**MIA3 (MIA SH3 domain ER export factor 3), Chlorocebus sabaeus**

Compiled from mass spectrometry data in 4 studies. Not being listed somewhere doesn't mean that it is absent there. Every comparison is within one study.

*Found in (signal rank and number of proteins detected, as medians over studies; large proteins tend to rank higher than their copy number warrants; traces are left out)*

* Vero E6 cells (Chlorocebus sabaeus with Severe acute respiratory syndrome coronavirus 2) | rank 1300 of 4400 (3 studies, 510 to 3100)
* COS-7 cells | rank 2900 of 7900 (1 study)
* Vero E6 cells | rank 2500 of 5100 (2 studies, 1700 to 3200)